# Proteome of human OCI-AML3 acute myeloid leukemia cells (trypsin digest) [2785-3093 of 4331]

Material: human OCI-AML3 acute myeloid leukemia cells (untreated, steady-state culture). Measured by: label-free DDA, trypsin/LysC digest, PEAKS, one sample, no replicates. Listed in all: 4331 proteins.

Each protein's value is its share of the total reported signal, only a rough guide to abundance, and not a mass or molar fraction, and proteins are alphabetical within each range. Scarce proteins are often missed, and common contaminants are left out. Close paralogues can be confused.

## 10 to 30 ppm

| Gene name | Protein id |
| --- | --- |
| AACS | Q86V21 |
| ABHD16A | O95870 |
| ACADSB | P45954 |
| ADPGK | Q9BRR6 |
| AK6 | Q9Y3D8 |
| AKAP17A | Q02040 |
| ALKBH5 | Q6P6C2 |
| ANKHD1 | Q8IWZ3 |
| APOBEC3C | Q9NRW3 |
| APOBEC3G | Q9HC16 |
| APOO | Q9BUR5 |
| ARIH1 | Q9Y4X5 |
| ARL3 | P36405 |
| ARL6IP4 | Q66PJ3 |
| ASCC2 | Q9H1I8 |
| ATP6V1F | Q16864 |
| BCAS3 | Q9H6U6 |
| BPHL | Q86WA6 |
| C11orf54 | Q9H0W9 |
| C1orf174 | Q8IYL3 |
| CABIN1 | Q9Y6J0 |
| CARD19 | Q96LW7 |
| CARD9 | Q9H257 |
| CCS | O14618 |
| CD109 | Q6YHK3 |
| CDC45 | O75419 |
| CDK13 | Q14004 |
| CELF1 | Q92879 |
| CHEK1 | O14757 |
| CHMP3 | Q9Y3E7 |
| CHRAC1 | Q9NRG0 |
| CISD1 | Q9NZ45 |
| CNOT7 | Q9UIV1 |
| COMMD3 | Q9UBI1 |
| COQ6 | Q9Y2Z9 |
| COX20 | Q5RI15 |
| CRYZ | Q08257 |
| CTDP1 | Q9Y5B0 |
| CTNNA1 | P35221 |
| CUTA | O60888 |
| CXCR4 | P61073 |
| CYP51A1 | Q16850 |
| DCP1A | Q9NPI6 |
| DCUN1D5 | Q9BTE7 |
| DDX49 | Q9Y6V7 |
| DERL1 | Q9BUN8 |
| DISC1 | Q9NRI5 |
| DLST | P36957 |
| DMXL2 | Q8TDJ6 |
| DNAJC19 | Q96DA6 |
| DNMT1 | P26358 |
| DOCK11 | Q5JSL3 |
| DTYMK | P23919 |
| EBP | Q15125 |
| EIPR1 | Q53HC9 |
| ELL | P55199 |
| ELMO1 | Q92556 |
| ENAH | Q8N8S7 |
| ENO3 | P13929 |
| EPDR1 | Q9UM22 |
| ERAP1 | Q9NZ08 |
| ESYT2 | A0FGR8 |
| ETV6 | P41212 |
| EXOC8 | Q8IYI6 |
| EXOSC3 | Q9NQT5 |
| FADD | Q13158 |
| FADS2 | O95864 |
| FASTKD5 | Q7L8L6 |
| FCGRT | P55899 |
| FPGS | Q05932 |
| FRYL | O94915 |
| GINS2 | Q9Y248 |
| GIT1 | Q9Y2X7 |
| GLE1 | Q53GS7 |
| GLYR1 | Q49A26 |
| GNA11 | P29992 |
| GNG12 | Q9UBI6 |
| GON7 | Q9BXV9 |
| GPCPD1 | Q9NPB8 |
| GPT2 | Q8TD30 |
| GSK3B | P49841 |
| GTF3C4 | Q9UKN8 |
| HAUS5 | O94927 |
| HAUS6 | Q7Z4H7 |
| HEMK2 | Q9Y5N5 |
| HPS6 | Q86YV9 |
| IFT25 | Q9Y547 |
| IGFBP4 | P22692 |
| ILK | Q13418 |
| INIP | Q9NRY2 |
| INTS13 | Q9NVM9 |
| ITGA2 | P17301 |
| KATNA1 | O75449 |
| KLHDC4 | Q8TBB5 |
| LILRA2 | Q8N149 |
| LRSAM1 | Q6UWE0 |
| LRWD1 | Q9UFC0 |
| MAD2L1 | Q13257 |
| MAP2K7 | O14733 |
| MAPKAPK2 | P49137 |
| MEAF6 | Q9HAF1 |
| MED22 | Q15528 |
| MED30 | Q96HR3 |
| METTL13 | Q8N6R0 |
| METTL16 | Q86W50 |
| MORF4L2 | Q15014 |
| MOSPD2 | Q8NHP6 |
| MOV10 | Q9HCE1 |
| MRPL23 | Q16540 |
| MRPL34 | Q9BQ48 |
| MRPL44 | Q9H9J2 |
| MRPL49 | Q13405 |
| MRPL52 | Q86TS9 |
| MRPS11 | P82912 |
| MRPS25 | P82663 |
| MRPS33 | Q9Y291 |
| MTMR6 | Q9Y217 |
| MTX2 | O75431 |
| MYD88 | Q99836 |
| MYO6 | Q9UM54 |
| NAA25 | Q14CX7 |
| NACC1 | Q96RE7 |
| NCOR1 | O75376 |
| NDC1 | Q9BTX1 |
| NECTIN1 | Q15223 |
| NELFA | Q9H3P2 |
| NEMP1 | O14524 |
| NFIC | P08651 |
| NFYC | Q13952 |
| NIP7 | Q9Y221 |
| NKTR | P30414 |
| NOP9 | Q86U38 |
| NOTCH1 | P46531 |
| NUBP1 | P53384 |
| NUDCD3 | Q8IVD9 |
| NUDT19 | A8MXV4 |
| OTULINL | Q9NUU6 |
| PANK4 | Q9NVE7 |
| PCIF1 | Q9H4Z3 |
| PDE12 | Q6L8Q7 |
| PDRG1 | Q9NUG6 |
| PECAM1 | P16284 |
| PEX19 | P40855 |
| PIH1D1 | Q9NWS0 |
| PLCG2 | P16885 |
| PLEC | Q15149 |
| PLEKHO2 | Q8TD55 |
| PLIN2 | Q99541 |
| PNKP | Q96T60 |
| POLG | P54098 |
| PRAF2 | O60831 |
| PRAG1 | Q86YV5 |
| PRMT7 | Q9NVM4 |
| PRPSAP1 | Q14558 |
| PSMF1 | Q92530 |
| PSMG3 | Q9BT73 |
| PTGR2 | Q8N8N7 |
| PTGS1 | P23219 |
| PTTG1IP | P53801 |
| QNG1 | Q5T6V5 |
| RAB8A | P61006 |
| RBM10 | P98175 |
| RELA | Q04206 |
| RMDN3 | Q96TC7 |
| RNASE6 | Q93091 |
| RNASEL | Q05823 |
| ROMO1 | P60602 |
| RPS19BP1 | Q86WX3 |
| SAMD1 | Q6SPF0 |
| SCAF1 | Q9H7N4 |
| SDAD1 | Q9NVU7 |
| SDF2L1 | Q9HCN8 |
| SDHC | Q99643 |
| SEC23IP | Q9Y6Y8 |
| SEC24A | O95486 |
| SEMA4A | Q9H3S1 |
| SETDB1 | Q15047 |
| SF3B5 | Q9BWJ5 |
| SIRT6 | Q8N6T7 |
| SLC25A20 | O43772 |
| SLC31A1 | O15431 |
| SMG9 | Q9H0W8 |
| SP2 | Q02086 |
| SPOUT1 | Q5T280 |
| SRA1 | Q9HD15 |
| SRSF4 | Q08170 |
| STAG1 | Q8WVM7 |
| SYNGR2 | O43760 |
| TACC3 | Q9Y6A5 |
| TBC1D23 | Q9NUY8 |
| TBC1D24 | Q9ULP9 |
| TIMM23 | O14925 |
| TMED5 | Q9Y3A6 |
| TMEM192 | Q8IY95 |
| TOE1 | Q96GM8 |
| TRAF3IP3 | Q9Y228 |
| TRAPPC12 | Q8WVT3 |
| TRAPPC13 | A5PLN9 |
| TRAPPC4 | Q9Y296 |
| TRMT61A | Q96FX7 |
| TTI1 | O43156 |
| TUBA8 | Q9NY65 |
| UBAP2 | Q5T6F2 |
| UBE2G1 | P62253 |
| UBE2S | Q16763 |
| UBQLN2 | Q9UHD9 |
| UBXN7 | O94888 |
| USP47 | Q96K76 |
| USP9X | Q93008 |
| VPS25 | Q9BRG1 |
| VPS26C | O14972 |
| VPS36 | Q86VN1 |
| WDR11 | Q9BZH6 |
| XAF1 | Q6GPH4 |
| XPO4 | Q9C0E2 |
| ZFP91 | Q96JP5 |
| ZMYM4 | Q5VZL5 |
| ZNF428 | Q96B54 |
| ZNF629 | Q9UEG4 |

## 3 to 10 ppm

| Gene name | Accession |
| --- | --- |
| AARS2 | Q5JTZ9 |
| ABL2 | P42684 |
| AKAP13 | Q12802 |
| ALDH4A1 | P30038 |
| ANAPC2 | Q9UJX6 |
| ANKLE2 | Q86XL3 |
| ANKRD54 | Q6NXT1 |
| ANLN | Q9NQW6 |
| ARL2 | P36404 |
| AVL9 | Q8NBF6 |
| BAG2 | O95816 |
| CC2D1A | Q6P1N0 |
| CD74 | P04233 |
| CDC16 | Q13042 |
| CEPT1 | Q9Y6K0 |
| CHST11 | Q9NPF2 |
| CLPP | Q16740 |
| CNOT11 | Q9UKZ1 |
| CNOT4 | O95628 |
| COMMD8 | Q9NX08 |
| DCUN1D1 | Q96GG9 |
| DHFR | P00374 |
| EDEM3 | Q9BZQ6 |
| FANCI | Q9NVI1 |
| FERMT1 | Q9BQL6 |
| FLVCR1 | Q9Y5Y0 |
| GMPPA | Q96IJ6 |
| GNB1L | Q9BYB4 |
| HDAC3 | O15379 |
| HSP90AA5P | Q58FG0 |
| HSPA13 | P48723 |
| ICAM1 | P05362 |
| IFITM3 | Q01628 |
| IGBP1 | P78318 |
| JMJD6 | Q6NYC1 |
| KNTC1 | P50748 |
| KRI1 | Q8N9T8 |
| LAMTOR2 | Q9Y2Q5 |
| LARP1 | Q6PKG0 |
| LGALS8 | O00214 |
| LMF2 | Q9BU23 |
| LTN1 | O94822 |
| LUZP1 | Q86V48 |
| MAU2 | Q9Y6X3 |
| MIOS | Q9NXC5 |
| MT-ND1 | P03886 |
| MZT2B | Q6NZ67 |
| NCKAP1L | P55160 |
| NGDN | Q8NEJ9 |
| NHLRC2 | Q8NBF2 |
| NIT1 | Q86X76 |
| NOL11 | Q9H8H0 |
| NPEPL1 | Q8NDH3 |
| NUDT3 | O95989 |
| NUMB | P49757 |
| NUP42 | O15504 |
| ORC4 | O43929 |
| OTUD4 | Q01804 |
| PHKB | Q93100 |
| PIGBOS1 | A0A0B4J2F0 |
| PLBD2 | Q8NHP8 |
| POLE | Q07864 |
| POLG2 | Q9UHN1 |
| PRR12 | Q9ULL5 |
| PTGR3 | Q8N4Q0 |
| RASAL3 | Q86YV0 |
| RBM19 | Q9Y4C8 |
| RBM6 | P78332 |
| RBMS1 | P29558 |
| RBMX2 | Q9Y388 |
| RCOR3 | Q9P2K3 |
| RHEB | Q15382 |
| SLC25A22 | Q9H936 |
| SLC39A6 | Q13433 |
| SLMAP | Q14BN4 |
| SMAD2 | Q15796 |
| SRGN | P10124 |
| STAM | Q92783 |
| STAT3 | P40763 |
| SUPV3L1 | Q8IYB8 |
| TBCC | Q15814 |
| TGFB1 | P01137 |
| THG1L | Q9NWX6 |
| TRIM11 | Q96F44 |
| TTC33 | Q6PID6 |
| UPF3B | Q9BZI7 |
| UQCRH | P07919 |
| USP3 | Q9Y6I4 |
| WDR4 | P57081 |
| ZNF512B | Q96KM6 |